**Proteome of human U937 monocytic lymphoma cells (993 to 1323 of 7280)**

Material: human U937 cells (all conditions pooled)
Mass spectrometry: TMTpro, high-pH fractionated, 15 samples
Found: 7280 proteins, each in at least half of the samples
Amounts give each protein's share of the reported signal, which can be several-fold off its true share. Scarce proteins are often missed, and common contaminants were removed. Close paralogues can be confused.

Rank	Gene	Accession	Protein	Share (ppm)
993	DRG1	Q9Y295	Developmentally-regulated GTP-binding protein 1	270
994	GPKOW	Q92917	G-patch domain and KOW motifs-containing protein	270
995	GSR	P00390	Glutathione reductase, mitochondrial	270
996	RBM17	Q96I25	Splicing factor 45	270
997	GGCT	O75223	Gamma-glutamylcyclotransferase	270
998	RPN2	P04844	Dolichyl-diphosphooligosaccharide--protein glycosyltransferase subunit 2	270
999	COX4I1	P13073	Cytochrome c oxidase subunit 4 isoform 1, mitochondrial	270
1000	BSG	P35613	Basigin	270
1001	AIMP2	Q13155	Aminoacyl tRNA synthase complex-interacting multifunctional protein 2	270
1002	AIP	O00170	AH receptor-interacting protein	270
1003	ARHGDIA	P52565	Rho GDP-dissociation inhibitor 1	260
1004	GSTK1	Q9Y2Q3	Glutathione S-transferase kappa 1	260
1005	RPL30	P62888	Large ribosomal subunit protein eL30	260
1006	RNF40	O75150	E3 ubiquitin-protein ligase BRE1B	260
1007	LMAN1	P49257	Protein ERGIC-53	260
1008	RBM12B	Q8IXT5	RNA-binding protein 12B	260
1009	VPS4B	O75351	Vacuolar protein sorting-associated protein 4B	260
1010	PSMA2	P25787	Proteasome subunit alpha type-2	260
1011	RAD23B	P54727	UV excision repair protein RAD23 homolog B	260
1012	HMGN5	P82970	High mobility group nucleosome-binding domain-containing protein 5	260
1013	ESYT1	Q9BSJ8	Extended synaptotagmin-1	260
1014	SRSF9	Q13242	Serine/arginine-rich splicing factor 9	260
1015	CBX3	Q13185	Chromobox protein homolog 3	260
1016	CNN2	Q99439	Calponin-2	260
1017	SMARCC2	Q8TAQ2	SWI/SNF complex subunit SMARCC2	260
1018	FKBP3	Q00688	Peptidyl-prolyl cis-trans isomerase FKBP3	260
1019	API5	Q9BZZ5	Apoptosis inhibitor 5	260
1020	SLC25A13	Q9UJS0	Electrogenic aspartate/glutamate antiporter SLC25A13, mitochondrial	260
1021	MYO9B	Q13459	Unconventional myosin-IXb	260
1022	CUL4B	Q13620	Cullin-4B	260
1023	SAMM50	Q9Y512	Sorting and assembly machinery component 50 homolog	260
1024	CD93	Q9NPY3	Complement component C1q receptor	260
1025	ASH2L	Q9UBL3	Set1/Ash2 histone methyltransferase complex subunit ASH2	260
1026	CHD1	O14646	Chromodomain-helicase-DNA-binding protein 1	260
1027	PRKCB	P05771	Protein kinase C beta type	260
1028	ERH	P84090	Enhancer of rudimentary homolog	260
1029	SH3BP1	Q9Y3L3	SH3 domain-binding protein 1	260
1030	PGLS	O95336	6-phosphogluconolactonase	260
1031	PDHB	P11177	Pyruvate dehydrogenase E1 component subunit beta, mitochondrial	260
1032	RFC4	P35249	Replication factor C subunit 4	260
1033	SEC13	P55735	Protein SEC13 homolog	260
1034	TRIP12	Q14669	E3 ubiquitin-protein ligase TRIP12	260
1035	ARFGAP2	Q8N6H7	ADP-ribosylation factor GTPase-activating protein 2	260
1036	PRPF4	O43172	U4/U6 small nuclear ribonucleoprotein Prp4	260
1037	CAB39	Q9Y376	Calcium-binding protein 39	260
1038	SNX5	Q9Y5X3	Sorting nexin-5	260
1039	PARP14	Q460N5	Protein mono-ADP-ribosyltransferase PARP14	260
1040	SNRPA1	P09661	U2 small nuclear ribonucleoprotein A'	260
1041	MAD1L1	Q9Y6D9	Mitotic spindle assembly checkpoint protein MAD1	260
1042	PLA2G4A	P47712	Cytosolic phospholipase A2	260
1043	UBASH3B	Q8TF42	Ubiquitin-associated and SH3 domain-containing protein B	260
1044	RRP9	O43818	U3 small nucleolar RNA-interacting protein 2	260
1045	CDC40	O60508	Pre-mRNA-processing factor 17	260
1046	DNAJB11	Q9UBS4	DnaJ homolog subfamily B member 11	260
1047	SSBP1	Q04837	Single-stranded DNA-binding protein, mitochondrial	260
1048	HSPA1B	P0DMV9	Heat shock 70 kDa protein 1B	260
1049	CSTF3	Q12996	Cleavage stimulation factor subunit 3	260
1050	USP39	Q53GS9	Ubiquitin carboxyl-terminal hydrolase 39	260
1051	TWF2	Q6IBS0	Twinfilin-2	260
1052	LRRC47	Q8N1G4	Leucine-rich repeat-containing protein 47	260
1053	ERP44	Q9BS26	Endoplasmic reticulum resident protein 44	260
1054	FDFT1	P37268	Squalene synthase	260
1055	HDGFL2	Q7Z4V5	Hepatoma-derived growth factor-related protein 2	260
1056	RBMX	P38159	RNA-binding motif protein, X chromosome	260
1057	OAT	P04181	Ornithine aminotransferase, mitochondrial	260
1058	TPT1	P13693	Translationally-controlled tumor protein	260
1059	XRN1	Q8IZH2	5'-3' exoribonuclease 1	260
1060	PRDX5	P30044	Peroxiredoxin-5, mitochondrial	260
1061	IK	Q13123	Protein Red	250
1062	GLOD4	Q9HC38	Glyoxalase domain-containing protein 4	250
1063	AQR	O60306	RNA helicase aquarius	250
1064	FAF1	Q9UNN5	FAS-associated factor 1	250
1065	TARDBP	Q13148	TAR DNA-binding protein 43	250
1066	HDAC2	Q92769	Histone deacetylase 2	250
1067	TXNRD1	Q16881	Thioredoxin reductase 1, cytoplasmic	250
1068	BTAF1	O14981	TATA-binding protein-associated factor 172	250
1069	ZMYM4	Q5VZL5	Zinc finger MYM-type protein 4	250
1070	HIP1	O00291	Huntingtin-interacting protein 1	250
1071	MANF	P55145	Mesencephalic astrocyte-derived neurotrophic factor	250
1072	ATP2A3	Q93084	Sarcoplasmic/endoplasmic reticulum calcium ATPase 3	250
1073	XPNPEP1	Q9NQW7	Xaa-Pro aminopeptidase 1	250
1074	RFC5	P40937	Replication factor C subunit 5	250
1075	CIP2A	Q8TCG1	Protein CIP2A	250
1076	TTC1	Q99614	Tetratricopeptide repeat protein 1	250
1077	CDC73	Q6P1J9	Parafibromin	250
1078	CLASP2	O75122	CLIP-associating protein 2	250
1079	SRP14	P37108	Signal recognition particle 14 kDa protein	250
1080	SGTA	O43765	Small glutamine-rich tetratricopeptide repeat-containing protein alpha	250
1081	WDR44	Q5JSH3	WD repeat-containing protein 44	250
1082	RPS6KA1	Q15418	Ribosomal protein S6 kinase alpha-1	250
1083	BAZ1A	Q9NRL2	Bromodomain adjacent to zinc finger domain protein 1A	250
1084	CSRP1	P21291	Cysteine and glycine-rich protein 1	250
1085	COX5A	P20674	Cytochrome c oxidase subunit 5A, mitochondrial	250
1086	SARNP	P82979	SAP domain-containing ribonucleoprotein	250
1087	ME2	P23368	NAD-dependent malic enzyme, mitochondrial	250
1088	USP48	Q86UV5	Ubiquitin carboxyl-terminal hydrolase 48	250
1089	MAPRE2	Q15555	Microtubule-associated protein RP/EB family member 2	250
1090	EML4	Q9HC35	Echinoderm microtubule-associated protein-like 4	250
1091	UQCRC1	P31930	Cytochrome b-c1 complex subunit 1, mitochondrial	250
1092	RAE1	P78406	mRNA export factor RAE1	250
1093	USP8	P40818	Ubiquitin carboxyl-terminal hydrolase 8	250
1094	BDH1	Q02338	D-beta-hydroxybutyrate dehydrogenase, mitochondrial	250
1095	ATP6V1B2	P21281	V-type proton ATPase subunit B, brain isoform	250
1096	UBR7	Q8N806	Putative E3 ubiquitin-protein ligase UBR7	250
1097	CAPZA1	P52907	F-actin-capping protein subunit alpha-1	250
1098	DLST	P36957	Dihydrolipoyllysine-residue succinyltransferase component of 2-oxoglutarate dehydrogenase complex, mitochondrial	250
1099	TOMM34	Q15785	Mitochondrial import receptor subunit TOM34	250
1100	PSPC1	Q8WXF1	Paraspeckle component 1	250
1101	FAH	P16930	Fumarylacetoacetase	250
1102	HELLS	Q9NRZ9	Lymphoid-specific helicase	250
1103	RAP1GDS1	P52306	Rap1 GTPase-GDP dissociation stimulator 1	250
1104	EIF3H	O15372	Eukaryotic translation initiation factor 3 subunit H	250
1105	DDX60L	Q5H9U9	Probable ATP-dependent RNA helicase DDX60-like	250
1106	ILKAP	Q9H0C8	Integrin-linked kinase-associated serine/threonine phosphatase 2C	250
1107	RAD21	O60216	Double-strand-break repair protein rad21 homolog	250
1108	PDCD5	O14737	Programmed cell death protein 5	250
1109	TP53BP1	Q12888	TP53-binding protein 1	250
1110	DCTN2	Q13561	Dynactin subunit 2	250
1111	BCCIP	Q9P287	BRCA2 and CDKN1A-interacting protein	240
1112	HSPA14	Q0VDF9	Heat shock 70 kDa protein 14	240
1113	ACAT2	Q9BWD1	Acetyl-CoA acetyltransferase, cytosolic	240
1114	FOCAD	Q5VW36	Focadhesin	240
1115	WDR12	Q9GZL7	Ribosome biogenesis protein WDR12	240
1116	CUL1	Q13616	Cullin-1	240
1117	CNP	P09543	2',3'-cyclic-nucleotide 3'-phosphodiesterase	240
1118	MTA1	Q13330	Metastasis-associated protein MTA1	240
1119	CLPB	Q9H078	Mitochondrial disaggregase	240
1120	SMS	P52788	Spermine synthase	240
1121	KIFC1	Q9BW19	Kinesin-like protein KIFC1	240
1122	RPL27A	P46776	Large ribosomal subunit protein uL15	240
1123	XAB2	Q9HCS7	Pre-mRNA-splicing factor SYF1	240
1124	MAP7D3	Q8IWC1	MAP7 domain-containing protein 3	240
1125	CIT	O14578	Citron Rho-interacting kinase	240
1126	RRP1	P56182	Ribosomal RNA processing protein 1 homolog A	240
1127	SPAG9	O60271	C-Jun-amino-terminal kinase-interacting protein 4	240
1128	RPS20	P60866	Small ribosomal subunit protein uS10	240
1129	DNAJC9	Q8WXX5	DnaJ homolog subfamily C member 9	240
1130	SBDS	Q9Y3A5	Ribosome maturation protein SBDS	240
1131	DCK	P27707	Deoxycytidine kinase	240
1132	STRBP	Q96SI9	Spermatid perinuclear RNA-binding protein	240
1133	NUP188	Q5SRE5	Nucleoporin NUP188	240
1134	ANXA11	P50995	Annexin A11	240
1135	GTF2F2	P13984	General transcription factor IIF subunit 2	240
1136	MAGOH	P61326	Protein mago nashi homolog	240
1137	ZMYM3	Q14202	Zinc finger MYM-type protein 3	240
1138	NUP88	Q99567	Nuclear pore complex protein Nup88	240
1139	STAT1	P42224	Signal transducer and activator of transcription 1-alpha/beta	240
1140	RNMT	O43148	mRNA cap guanine-N(7) methyltransferase	240
1141	PFDN2	Q9UHV9	Prefoldin subunit 2	240
1142	BAG6	P46379	Large proline-rich protein BAG6	240
1143	KNL1	Q8NG31	Outer kinetochore KNL1 complex subunit KNL1	240
1144	ACACA	Q13085	Acetyl-CoA carboxylase 1	240
1145	ADSS2	P30520	Adenylosuccinate synthetase isozyme 2	240
1146	CDC27	P30260	Cell division cycle protein 27 homolog	240
1147	ARHGAP4	P98171	Rho GTPase-activating protein 4	240
1148	CCDC88A	Q3V6T2	Girdin	240
1149	KIF20B	Q96Q89	Kinesin-like protein KIF20B	240
1150	PPIP5K2	O43314	Inositol hexakisphosphate and diphosphoinositol-pentakisphosphate kinase 2	240
1151	NEK9	Q8TD19	Serine/threonine-protein kinase Nek9	240
1152	ERO1A	Q96HE7	ERO1-like protein alpha	240
1153	SRBD1	Q8N5C6	S1 RNA-binding domain-containing protein 1	240
1154	DHX8	Q14562	ATP-dependent RNA helicase DHX8	240
1155	CTBP1	Q13363	C-terminal-binding protein 1	240
1156	EWSR1	Q01844	RNA-binding protein EWS	240
1157	COPS3	Q9UNS2	COP9 signalosome complex subunit 3	240
1158	BRD4	O60885	Bromodomain-containing protein 4	240
1159	TBC1D4	O60343	TBC1 domain family member 4	240
1160	HEXB	P07686	Beta-hexosaminidase subunit beta	240
1161	CCDC6	Q16204	Coiled-coil domain-containing protein 6	240
1162	RPL31	P62899	Large ribosomal subunit protein eL31	240
1163	RBM27	Q9P2N5	RNA-binding protein 27	240
1164	NUDCD1	Q96RS6	NudC domain-containing protein 1	240
1165	ECHDC1	Q9NTX5	Ethylmalonyl-CoA decarboxylase	240
1166	HMGB3	O15347	High mobility group protein B3	240
1167	PPWD1	Q96BP3	Peptidylprolyl isomerase domain and WD repeat-containing protein 1	240
1168	UQCRC2	P22695	Cytochrome b-c1 complex subunit 2, mitochondrial	240
1169	MRTO4	Q9UKD2	mRNA turnover protein 4 homolog	240
1170	RBM10	P98175	RNA-binding protein 10	240
1171	PLCB3	Q01970	1-phosphatidylinositol 4,5-bisphosphate phosphodiesterase beta-3	240
1172	ARPC1B	O15143	Actin-related protein 2/3 complex subunit 1B	240
1173	RASAL3	Q86YV0	RAS protein activator like-3	240
1174	LARP7	Q4G0J3	La-related protein 7	240
1175	ITPR2	Q14571	Inositol 1,4,5-trisphosphate-gated calcium channel ITPR2	230
1176	STAU1	O95793	Double-stranded RNA-binding protein Staufen homolog 1	230
1177	DDX54	Q8TDD1	ATP-dependent RNA helicase DDX54	230
1178	GTF2F1	P35269	General transcription factor IIF subunit 1	230
1179	MIA3	Q5JRA6	Transport and Golgi organization protein 1 homolog	230
1180	RPRD2	Q5VT52	Regulation of nuclear pre-mRNA domain-containing protein 2	230
1181	RPL29	P47914	Large ribosomal subunit protein eL29	230
1182	INTS1	Q8N201	Integrator complex subunit 1	230
1183	DDX10	Q13206	Probable ATP-dependent RNA helicase DDX10	230
1184	ESD	P10768	S-formylglutathione hydrolase	230
1185	PSMD4	P55036	26S proteasome non-ATPase regulatory subunit 4	230
1186	DBI	P07108	Acyl-CoA-binding protein	230
1187	NBN	O60934	Nibrin	230
1188	GLRX3	O76003	Glutaredoxin-3	230
1189	AP2B1	P63010	AP-2 complex subunit beta	230
1190	UQCRB	P14927	Cytochrome b-c1 complex subunit 7	230
1191	SUGP2	Q8IX01	SURP and G-patch domain-containing protein 2	230
1192	BUB1B	O60566	Mitotic checkpoint serine/threonine-protein kinase BUB1 beta	230
1193	AKAP13	Q12802	A-kinase anchor protein 13	230
1194	EFL1	Q7Z2Z2	Elongation factor-like GTPase 1	230
1195	TMPO	P42166	Lamina-associated polypeptide 2, isoform alpha	230
1196	PBDC1	Q9BVG4	Protein PBDC1	230
1197	RAB1B	Q9H0U4	Ras-related protein Rab-1B	230
1198	RPS14	P62263	Small ribosomal subunit protein uS11	230
1199	DHX36	Q9H2U1	ATP-dependent DNA/RNA helicase DHX36	230
1200	NUDT5	Q9UKK9	ADP-sugar pyrophosphatase	230
1201	DCUN1D1	Q96GG9	DCN1-like protein 1	230
1202	ACSL3	O95573	Fatty acid CoA ligase Acsl3	230
1203	SYAP1	Q96A49	Synapse-associated protein 1	230
1204	GSS	P48637	Glutathione synthetase	230
1205	ATP1B3	P54709	Sodium/potassium-transporting ATPase subunit beta-3	230
1206	CCDC86	Q9H6F5	Coiled-coil domain-containing protein 86	230
1207	CMTR1	Q8N1G2	Cap-specific mRNA (nucleoside-2'-O-)-methyltransferase 1	230
1208	ADH5	P11766	Alcohol dehydrogenase class-3	230
1209	ANO6	Q4KMQ2	Anoctamin-6	230
1210	BUB3	O43684	Mitotic checkpoint protein BUB3	230
1211	FNBP1	Q96RU3	Formin-binding protein 1	230
1212	MMS19	Q96T76	MMS19 nucleotide excision repair protein homolog	230
1213	CHAMP1	Q96JM3	Chromosome alignment-maintaining phosphoprotein 1	230
1214	UTP15	Q8TED0	U3 small nucleolar RNA-associated protein 15 homolog	230
1215	RNH1	P13489	Ribonuclease inhibitor	230
1216	DNAJC3	Q13217	DnaJ homolog subfamily C member 3	230
1217	SYNE3	Q6ZMZ3	Nesprin-3	230
1218	DNTTIP2	Q5QJE6	Deoxynucleotidyltransferase terminal-interacting protein 2	230
1219	GNAI2	P04899	Guanine nucleotide-binding protein G(i) subunit alpha-2	230
1220	SEC24D	O94855	Protein transport protein Sec24D	230
1221	NXF1	Q9UBU9	Nuclear RNA export factor 1	230
1222	SRSF7	Q16629	Serine/arginine-rich splicing factor 7	230
1223	RCN2	Q14257	Reticulocalbin-2	230
1224	RPS15	P62841	Small ribosomal subunit protein uS19	230
1225	FLOT2	Q14254	Flotillin-2	230
1226	SRPRB	Q9Y5M8	Signal recognition particle receptor subunit beta	230
1227	HM13	Q8TCT9	Signal peptide peptidase	230
1228	ACTL6A	O96019	Actin-like protein 6A	230
1229	TIMM50	Q3ZCQ8	Mitochondrial import inner membrane translocase subunit TIM50	230
1230	COPS2	P61201	COP9 signalosome complex subunit 2	230
1231	ATP5F1C	P36542	ATP synthase F(1) complex subunit gamma, mitochondrial	230
1232	CIAPIN1	Q6FI81	Anamorsin	230
1233	PUS7L	Q9H0K6	Pseudouridylate synthase PUS7L	230
1234	PPIL1	Q9Y3C6	Peptidyl-prolyl cis-trans isomerase-like 1	230
1235	RDX	P35241	Radixin	230
1236	PTPN1	P18031	Tyrosine-protein phosphatase non-receptor type 1	230
1237	PRKAR2A	P13861	cAMP-dependent protein kinase type II-alpha regulatory subunit	230
1238	NBAS	A2RRP1	NBAS subunit of NRZ tethering complex	230
1239	CCDC47	Q96A33	PAT complex subunit CCDC47	230
1240	PPP1R12A	O14974	Protein phosphatase 1 regulatory subunit 12A	230
1241	IPO4	Q8TEX9	Importin-4	220
1242	NAA50	Q9GZZ1	N-alpha-acetyltransferase 50	220
1243	GATAD2B	Q8WXI9	Transcriptional repressor p66-beta	220
1244	RPS23	P62266	Small ribosomal subunit protein uS12	220
1245	PPP1R18	Q6NYC8	Phostensin	220
1246	SMARCD2	Q92925	SWI/SNF-related matrix-associated actin-dependent regulator of chromatin subfamily D member 2	220
1247	GBE1	Q04446	1,4-alpha-glucan-branching enzyme	220
1248	CDK1	P06493	Cyclin-dependent kinase 1	220
1249	SMARCAD1	Q9H4L7	SWI/SNF-related matrix-associated actin-dependent regulator of chromatin subfamily A containing DEAD/H box 1	220
1250	DTYMK	P23919	Thymidylate kinase	220
1251	RRS1	Q15050	Ribosome biogenesis regulatory protein homolog	220
1252	FOXK1	P85037	Forkhead box protein K1	220
1253	CSNK2A1	P68400	Casein kinase II subunit alpha	220
1254	ANKHD1	Q8IWZ3	Ankyrin repeat and KH domain-containing protein 1	220
1255	ANP32E	Q9BTT0	Acidic leucine-rich nuclear phosphoprotein 32 family member E	220
1256	STT3B	Q8TCJ2	Dolichyl-diphosphooligosaccharide--protein glycosyltransferase subunit STT3B	220
1257	PAFAH1B3	Q15102	Platelet-activating factor acetylhydrolase IB subunit alpha1	220
1258	ATP5PD	O75947	ATP synthase peripheral stalk subunit d, mitochondrial	220
1259	ITSN2	Q9NZM3	Intersectin-2	220
1260	EHD1	Q9H4M9	EH domain-containing protein 1	220
1261	SF1	Q15637	Splicing factor 1	220
1262	MLEC	Q14165	Malectin	220
1263	CYRIB	Q9NUQ9	CYFIP-related Rac1 interactor B	220
1264	CDK6	Q00534	Cyclin-dependent kinase 6	220
1265	ALDH16A1	Q8IZ83	Aldehyde dehydrogenase family 16 member A1	220
1266	NCOR1	O75376	Nuclear receptor corepressor 1	220
1267	NAPG	Q99747	Gamma-soluble NSF attachment protein	220
1268	RAB3GAP1	Q15042	Rab3 GTPase-activating protein catalytic subunit	220
1269	IPO9	Q96P70	Importin-9	220
1270	PLCB2	Q00722	1-phosphatidylinositol 4,5-bisphosphate phosphodiesterase beta-2	220
1271	SRI	P30626	Sorcin	220
1272	TMX3	Q96JJ7	Protein disulfide-isomerase TMX3	220
1273	RO60	P10155	RNA-binding protein RO60	220
1274	TTLL12	Q14166	Tubulin--tyrosine ligase-like protein 12	220
1275	SPEN	Q96T58	Msx2-interacting protein	220
1276	BLM	P54132	RecQ-like DNA helicase BLM	220
1277	ACAA1	P09110	3-ketoacyl-CoA thiolase, peroxisomal	220
1278	EXOC1	Q9NV70	Exocyst complex component 1	220
1279	DCAF1	Q9Y4B6	DDB1- and CUL4-associated factor 1	220
1280	SYK	P43405	Tyrosine-protein kinase SYK	220
1281	HMMR	O75330	Hyaluronan mediated motility receptor	220
1282	RBM39	Q14498	RNA-binding protein 39	220
1283	MPHOSPH10	O00566	U3 small nucleolar ribonucleoprotein protein MPP10	220
1284	SMC5	Q8IY18	Structural maintenance of chromosomes protein 5	220
1285	PALM2AKAP2	Q9Y2D5	PALM2-AKAP2 fusion protein	220
1286	ADK	P55263	Adenosine kinase	220
1287	PM20D2	Q8IYS1	Xaa-Arg dipeptidase	220
1288	PPIG	Q13427	Peptidyl-prolyl cis-trans isomerase G	220
1289	PGRMC1	O00264	Membrane-associated progesterone receptor component 1	220
1290	NBEAL2	Q6ZNJ1	Neurobeachin-like protein 2	220
1291	NMT1	P30419	Glycylpeptide N-tetradecanoyltransferase 1	220
1292	MCCC2	Q9HCC0	Methylcrotonoyl-CoA carboxylase beta chain, mitochondrial	220
1293	SNX6	Q9UNH7	Sorting nexin-6	220
1294	S100A4	P26447	Protein S100-A4	220
1295	VDAC3	Q9Y277	Non-selective voltage-gated ion channel VDAC3	220
1296	STRN	O43815	Striatin	220
1297	CLTA	P09496	Clathrin light chain A	220
1298	PNPT1	Q8TCS8	Polyribonucleotide nucleotidyltransferase 1, mitochondrial	220
1299	ATL3	Q6DD88	Atlastin-3	220
1300	NIFK	Q9BYG3	MKI67 FHA domain-interacting nucleolar phosphoprotein	220
1301	ERAP1	Q9NZ08	Endoplasmic reticulum aminopeptidase 1	220
1302	NEMF	O60524	Ribosome quality control complex subunit NEMF	220
1303	TRMT6	Q9UJA5	tRNA (adenine(58)-N(1))-methyltransferase non-catalytic subunit TRM6	220
1304	DDX27	Q96GQ7	Probable ATP-dependent RNA helicase DDX27	210
1305	RCOR1	Q9UKL0	REST corepressor 1	210
1306	MAPK14	Q16539	Mitogen-activated protein kinase 14	210
1307	PAPOLA	P51003	Poly(A) polymerase alpha	210
1308	RFC2	P35250	Replication factor C subunit 2	210
1309	ATG3	Q9NT62	Ubiquitin-like-conjugating enzyme ATG3	210
1310	GRK2	P25098	Beta-adrenergic receptor kinase 1	210
1311	IKZF1	Q13422	DNA-binding protein Ikaros	210
1312	PRP4K	Q13523	Serine/threonine-protein kinase PRP4 homolog	210
1313	VIRMA	Q69YN4	Protein virilizer homolog	210
1314	SAP18	O00422	Histone deacetylase complex subunit SAP18	210
1315	FAM120A	Q9NZB2	Constitutive coactivator of PPAR-gamma-like protein 1	210
1316	SOD2	P04179	Superoxide dismutase [Mn], mitochondrial	210
1317	CLIC4	Q9Y696	Chloride intracellular channel protein 4	210
1318	LUZP1	Q86V48	Leucine zipper protein 1	210
1319	ARFGAP3	Q9NP61	ADP-ribosylation factor GTPase-activating protein 3	210
1320	LYPLA1	O75608	Acyl-protein thioesterase 1	210
1321	TSR1	Q2NL82	Pre-rRNA-processing protein TSR1 homolog	210
1322	UBA3	Q8TBC4	NEDD8-activating enzyme E1 catalytic subunit	210
1323	LCP2	Q13094	Lymphocyte cytosolic protein 2	210